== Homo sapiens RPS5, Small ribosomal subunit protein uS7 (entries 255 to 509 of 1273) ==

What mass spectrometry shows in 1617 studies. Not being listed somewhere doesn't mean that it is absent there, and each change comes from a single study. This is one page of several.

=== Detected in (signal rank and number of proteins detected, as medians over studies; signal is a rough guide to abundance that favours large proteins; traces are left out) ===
PC-3 cells — #310 of 6400 (9 studies, middle half 220 to 440)
neural stem cells — #360 of 8400 (2 studies, 350 to 370)
Jurkat cells — #280 of 5000 (20 studies, middle half 170 to 360)
MKL-1 cells (Homo sapiens with Merkel cell polyomavirus) — #250 of 3900 (1 study)
HT-1080 cells — #280 of 5000 (5 studies, 30 to 600)
K562 cells — #300 of 5900 (24 studies, middle half 170 to 550)
92-1 cells — #220 of 2900 (1 study)
NT2 cells — #310 of 6100 (2 studies, 290 to 330)
C1R cells — #190 of 2200 (1 study)
LNCaP AI cells — #330 of 6700 (1 study)
H441 cells — #350 of 7600 (3 studies, 250 to 680)
double-positive cells — #300 of 5800 (1 study)
MM.1S cells — #300 of 5600 (8 studies, middle half 150 to 380)
VL-17A cells — #310 of 6100 (1 study)
prostate cancer organoids — #340 of 7100 (1 study)
AML cells — #310 of 5800 (4 studies, 79 to 860)
HSMM-C3 cells — #260 of 4100 (1 study)
colorectal adenoma — #290 of 5200 (2 studies, 190 to 390)
lentoid bodies — #380 of 8700 (1 study)
pelvis — #300 of 5400 (1 study)
MNT-1 cells — #310 of 5800 (2 studies, 250 to 370)
SCaBER cells — #300 of 5400 (1 study)
THP-1 macrophages — #280 of 4800 (9 studies, middle half 200 to 420)
143B cells — #280 of 4500 (1 study)
SH-SY5Y cells — #340 of 7100 (16 studies, middle half 240 to 550)
neurons — #310 of 5800 (1 study)
anterior lens capsule — #300 of 5500 (1 study)
SET-2 cells — #320 of 5900 (1 study)
WM-266-4 cells — #200 of 2500 (1 study)
bronchial epithelial cells (Homo sapiens with Severe acute respiratory syndrome-related coronavirus) — #300 of 5400 (1 study)
frontal lobe — #230 of 3000 (1 study)
OE33 cells — #280 of 4600 (2 studies, 76 to 490)
CHLA-266 cells — #220 of 2700 (1 study)
induced regulatory T cells — #250 of 3500 (1 study)
keratinocytes — #270 of 4100 (6 studies, 130 to 530)
Ewing sarcoma cells — #360 of 7300 (1 study)
THP-1 cells (Homo sapiens with Mycobacterium marinum) — #230 of 3100 (1 study)
ME-1 cells — #320 of 5800 (1 study)
vertebra — #320 of 5700 (1 study)
Expi293F cells — #250 of 3400 (1 study)
T-REx-293 cells — #360 of 7100 (2 studies, 300 to 410)
RPE1 cells — #230 of 3000 (6 studies, 53 to 450)
bone marrow leukemic blasts — #200 of 2200 (1 study)
H4 neuroglioma cells — #250 of 3500 (1 study)
OVCAR-3 cells — #370 of 7300 (3 studies, 77 to 470)
HFF-1 cells — #300 of 4700 (4 studies, 98 to 580)
A375R cells — #320 of 5600 (1 study)
articular chondrocytes — #270 of 4000 (2 studies, 160 to 380)
conventional CD4+ T cells — #240 of 3000 (1 study)
pelvis bone marrow — #320 of 5500 (1 study)
pericytes (Homo sapiens with Severe acute respiratory syndrome coronavirus 2) — #350 of 6500 (1 study)
GAMG cells — #360 of 7000 (2 studies, 300 to 420)
Caco-2 cells — #290 of 4500 (7 studies, 120 to 820)
HT-29 cells — #370 of 7100 (6 studies, 100 to 700)
OVSAHO cells — #310 of 5000 (1 study)
oral squamous cell carcinoma — #300 of 4600 (1 study)
limbal epithelial stem cells — #280 of 4100 (1 study)
SW1990 cells — #370 of 7000 (1 study)
pancreatic cancer cells — #350 of 6300 (3 studies, 240 to 660)
cartilage chondrocytes — #240 of 3100 (1 study)
myotubes — #220 of 2500 (3 studies, 180 to 840)
neuroblastoma cells — #180 of 1600 (3 studies, 96 to 370)
regulatory T cells — #250 of 3100 (1 study)
breast cell lines — #220 of 2300 (1 study)
PeTa cells — #270 of 3700 (1 study)
MDA-MB-231 cells — #290 of 4100 (40 studies, middle half 240 to 490)
Huh7 cells (Homo sapiens with Zika virus) — #190 of 1800 (1 study)
brain organoids (Homo sapiens with Oropouche virus) — #320 of 5200 (1 study)
Panc 10.05 cells — #330 of 5500 (1 study)
embryonic stem cells — #380 of 7100 (6 studies, 33 to 600)
A431/CCKBR cells — #260 of 3500 (1 study)
Caki-1 cells — #210 of 2200 (3 studies, 94 to 360)
NCI-H1650 cells — #260 of 3300 (1 study)
HaCaT cells — #220 of 2300 (10 studies, middle half 180 to 310)
neuroepithelial stem cells — #260 of 3200 (1 study)
MRC-5 cells — #220 of 2400 (2 studies, 180 to 270)
MOLT-4 cells — #340 of 5600 (2 studies, 150 to 540)
pancreatic duct-like organoids — #330 of 5200 (2 studies, 200 to 460)
epidermis of skin equivalent — #280 of 3700 (1 study)
intermediate monocytes — #300 of 4100 (1 study)
MDA-MB-436 cells — #190 of 1600 (1 study)
SK-N-BE(2) cells (Homo sapiens with Human alphaherpesvirus 3) — #350 of 5600 (1 study)
HCC827 cells — #310 of 4500 (2 studies, 93 to 530)
H1792 cells — #250 of 2900 (1 study)
DAOY cells — #360 of 5900 (2 studies, 130 to 600)
renal proximal tubular epithelial cells (Homo sapiens with BK polyomavirus) — #410 of 7500 (1 study)
MKN45 cells — #230 of 2400 (1 study)
menstrual blood-derived mesenchymal stem cells — #170 of 1300 (1 study)
SUP-T1 cells — #250 of 2700 (2 studies, 190 to 310)
A1847 cells — #320 of 4400 (1 study)
293T cells — #350 of 5400 (2 studies, 140 to 570)
air-liquid interface bronchial epithelial cultures (Homo sapiens with Rhinovirus C) — #210 of 1900 (1 study)
intrahepatic cholangiocarcinoma cell lines — #250 of 2700 (1 study)
SK-N-BE(2) cells — #390 of 6600 (2 studies, 360 to 420)
A549 cells (Homo sapiens with Influenza A virus) — #410 of 7100 (4 studies, 190 to 570)
stem cell-derived cerebral organoids — #360 of 5600 (1 study)
SK-OV-3 cells — #290 of 3400 (6 studies, 200 to 450)
bone marrow — #310 of 3800 (2 studies, 140 to 470)
skin dermal-epidermal junction — #150 of 920 (1 study)
renal proximal tubular epithelial cells — #430 of 7500 (1 study)
UPMM3 cells — #280 of 3200 (1 study)
RPMI-8226 cells — #350 of 4900 (3 studies, 150 to 930)
DKFZ-BT66 cells — #380 of 5700 (1 study)
OCI cells — #270 of 2900 (1 study)
skin fibroblasts — #320 of 4100 (9 studies, middle half 280 to 460)
ReN-derived astrocytes — #240 of 2300 (1 study)
iPSC-derived neurons — #420 of 6800 (6 studies, 59 to 1600)
MCF10A cells — #300 of 3400 (11 studies, middle half 230 to 380)
urothelial cells — #440 of 7500 (1 study)
MKN cells — #240 of 2200 (1 study)
NALM-6 cells — #460 of 8100 (1 study)
LNCaP cells — #360 of 5000 (8 studies, middle half 240 to 490)
umbilical vein endothelial cells — #330 of 4100 (6 studies, 160 to 420)
MCF7-TR cells — #180 of 1300 (1 study)
iPS cells — #300 of 3400 (5 studies, 220 to 590)
duodenum — #200 of 1500 (1 study)
UPMM2 cells — #280 of 3000 (1 study)
22Rv1 cells — #370 of 5100 (9 studies, middle half 280 to 450)
urothelial cells (Homo sapiens with BK polyomavirus) — #450 of 7500 (1 study)
luminal progenitor cells — #400 of 5800 (1 study)
macrophages — #310 of 3600 (2 studies, 240 to 390)
LS1034 cells — #460 of 7900 (1 study)
NCI-H838 cells — #290 of 3100 (1 study)
OMM2.5 cells — #300 of 3400 (1 study)
dermal lymphatic endothelial cells — #360 of 4600 (1 study)
foreskin fibroblasts — #290 of 3000 (3 studies, 250 to 1500)
MDA-MB-468 cells — #400 of 5600 (5 studies, 210 to 700)
low-grade serous ovarian carcinoma cell lines — #390 of 5500 (1 study)
MOLT-16 cells — #310 of 3400 (1 study)
amnion — #250 of 2100 (1 study)
dermal fibroblasts — #390 of 5300 (10 studies, middle half 310 to 440)
RD cells (Homo sapiens with Enterovirus A71) — #280 of 2600 (1 study)
CHP-212 cells — #240 of 1900 (1 study)
EGI-1 cells — #410 of 5800 (1 study)
differentiated neurons — #310 of 3200 (1 study)
pancreatic islets — #370 of 4700 (3 studies, 350 to 390)
colorectal tumor — #340 of 4000 (5 studies, 180 to 470)
KURAMOCHI cells — #390 of 5100 (1 study)
melanoma — #470 of 7300 (3 studies, 270 to 550)
colon — #290 of 2700 (11 studies, middle half 170 to 490)
CaOV3 cells — #390 of 5000 (1 study)
BxPC-3 cells — #320 of 3300 (3 studies, 320 to 440)
craniopharyngioma — #330 of 3600 (1 study)
ascending colon — #260 of 2300 (1 study)
HBEC3-KT cells — #380 of 4600 (1 study)
liver metastasis — #470 of 7000 (1 study)
metastatic tumor — #260 of 2100 (1 study)
BeWo b30 cells — #360 of 4000 (1 study)
high-grade glioma — #330 of 3500 (2 studies, 270 to 390)
germinal vesicle oocytes — #440 of 6000 (1 study)
CD8+ T cells — #270 of 2400 (4 studies, 95 to 440)
stem cell-derived cardiomyocyte aggregates — #350 of 4000 (1 study)
Ishikawa cells — #410 of 5400 (2 studies, 98 to 730)
adipose-derived stem cells — #320 of 3100 (1 study)
NLF cells — #340 of 3600 (1 study)
DKFZ-BT40 cells — #430 of 5600 (1 study)
pheochromocytoma cells — #340 of 3600 (1 study)
Huh1 cells — #440 of 5900 (2 studies, 190 to 680)
iPSC-derived cardiomyocytes — #440 of 6000 (7 studies, 140 to 800)
NUGC cells — #270 of 2200 (1 study)
placental villi (Homo sapiens with Zika virus) — #330 of 3200 (1 study)
cerebral organoids — #420 of 5400 (9 studies, middle half 360 to 740)
451Lu cells — #370 of 4000 (1 study)
brainstem organoids — #320 of 3000 (1 study)
intervertebral disc (Homo sapiens with Mycobacterium tuberculosis) — #220 of 1400 (1 study)
cardiac microtissue — #340 of 3300 (1 study)
placental villi — #340 of 3200 (1 study)
OE19 cells — #340 of 3200 (1 study)
CCRF-CEM cells — #360 of 3600 (1 study)
melanoma tumor — #310 of 2700 (1 study)
KM12L4a cells — #450 of 5600 (1 study)
placenta barrier model — #500 of 7000 (1 study)
pluripotent stem cell-derived neurons — #380 of 4100 (1 study)
SUIT-2 cells — #290 of 2300 (2 studies, 180 to 400)
hCMEC/D3 cells — #450 of 5500 (2 studies, 170 to 730)
SK-N-SH cells (Homo sapiens with Severe acute respiratory syndrome coronavirus 2) — #410 of 4600 (1 study)
gingiva — #230 of 1400 (1 study)
Caco-2 cells (Homo sapiens with Severe acute respiratory syndrome coronavirus 2) — #430 of 5100 (4 studies, 240 to 1100)
olfactory neuroepithelial cells — #330 of 2900 (1 study)
terminal ileum — #240 of 1500 (1 study)
BT40 cells — #420 of 4600 (1 study)
H1688 cells — #290 of 2200 (1 study)
lung tumor — #420 of 4700 (5 studies, 310 to 1100)
U2OS cells — #430 of 4800 (20 studies, middle half 230 to 610)
Calu-3 cells (Homo sapiens with Severe acute respiratory syndrome coronavirus 2) — #530 of 7400 (4 studies, 290 to 1500)
mature monocyte-derived dendritic cells — #380 of 3800 (1 study)
thoracic aorta — #510 of 6800 (1 study)
skin tumor — #500 of 6500 (1 study)
UPMD2 cells — #350 of 3200 (1 study)
NBL-S cells — #390 of 3900 (1 study)
Calu-3 cells — #540 of 7400 (2 studies, 300 to 780)
chronic lymphocytic leukemia cells — #390 of 3800 (3 studies, 250 to 1200)
LM3 cells — #460 of 5300 (1 study)
Huh7 cells (Homo sapiens with SARS coronavirus) — #510 of 6500 (1 study)
choroid plexus organoids — #510 of 6300 (1 study)
cytotrophoblast progenitor cells — #340 of 2900 (1 study)
podocytes — #330 of 2700 (2 studies, 300 to 360)
HepaRG cells — #300 of 2200 (3 studies, 220 to 360)
CuFi-5 cells — #390 of 3700 (1 study)
olfactory mucosa — #370 of 3300 (1 study)
naive B cells — #370 of 3300 (2 studies, 260 to 480)
trophoblast stem cells — #470 of 5200 (2 studies, 210 to 730)
mature monocyte-derived dendritic cells (Homo sapiens with human herpesvirus 1) — #400 of 3800 (1 study)
mature scar — #250 of 1400 (1 study)
293T cells (Homo sapiens with Severe acute respiratory syndrome coronavirus 2) — #580 of 7600 (1 study)
patient-derived glioblastoma cells — #420 of 4100 (1 study)
Ewing sarcoma xenograft tumors (Homo sapiens with Mus musculus) — #500 of 5600 (1 study)
HLE-B3 cells — #450 of 4600 (1 study)
KBM-7 cells — #580 of 7500 (1 study)
monocyte-derived mature dendritic cells (Homo sapiens with Human alphaherpesvirus 1) — #420 of 3900 (1 study)
SaOS-2 cells — #490 of 5400 (2 studies, 170 to 810)
OKF6/TERT1 cells — #430 of 4100 (1 study)
PL45 cells — #330 of 2500 (1 study)
pancreatic stellate cells — #340 of 2600 (2 studies, 210 to 480)
CD8+ T cell clones — #360 of 2800 (1 study)
lung alveoli — #280 of 1700 (1 study)
Hep3B2.1-7 cells — #550 of 6600 (1 study)
ACHN cells — #400 of 3400 (1 study)
appendix — #310 of 2000 (1 study)
fibroblasts (Homo sapiens with human cytomegalovirus) — #560 of 6600 (1 study)
TEX cells — #560 of 6800 (1 study)
UM-UC-3 cells — #440 of 4100 (2 studies, 430 to 450)
LNCaP-abl cells — #300 of 1900 (1 study)
fibroblasts — #520 of 5700 (6 studies, 210 to 2000)
cultured breast cell line — #570 of 6900 (1 study)
AC16 cells (Homo sapiens with Severe acute respiratory syndrome coronavirus 2) — #460 of 4400 (1 study)
lung airway cells — #270 of 1500 (1 study)
HaCaT cells (Homo sapiens with Human alphaherpesvirus 1) — #520 of 5800 (1 study)
liver — #480 of 4700 (20 studies, middle half 390 to 730)
prostate cancer cells — #470 of 4500 (4 studies, 330 to 770)
HPB-ALL cells — #400 of 3200 (1 study)
pericytes — #570 of 6500 (1 study)
monocyte-derived mature dendritic cells — #440 of 3900 (1 study)
P12-ICHIKAWA cells — #410 of 3300 (1 study)
HPAF-II cells — #370 of 2700 (3 studies, 130 to 560)
A549 cells (Homo sapiens with Severe acute respiratory syndrome coronavirus 2) — #450 of 4100 (4 studies, 310 to 630)
BPH1 cells — #280 of 1600 (1 study)
HepAD38 cells — #470 of 4400 (1 study)
colon goblet cells — #580 of 6800 (1 study)
granulosa cells — #450 of 4000 (4 studies, 130 to 560)
colon organoids — #410 of 3300 (3 studies, 340 to 540)
myoblasts (Homo sapiens with Zika virus) — #410 of 3300 (1 study)
stratum corneum — #420 of 3500 (1 study)
LGG275 astrocytoma cells — #520 of 5300 (1 study)
SUM159PT cells — #530 of 5600 (6 studies, 120 to 1100)
glioblastoma stem cells — #390 of 2900 (2 studies, 310 to 460)
cortical neurons — #330 of 2200 (1 study)
PC-3 and PC-3M cells — #370 of 2600 (1 study)
LN-18 cells — #340 of 2300 (1 study)
Purkinje cells — #420 of 3400 (1 study)
midbrain organoids — #570 of 6300 (1 study)
monocyte-derived macrophages — #480 of 4300 (9 studies, middle half 270 to 730)
NUGC-4 cells — #350 of 2300 (1 study)
pancreatic tumor — #520 of 5100 (4 studies, 160 to 700)
MSTO-211H spheroids — #140 of 360 (1 study)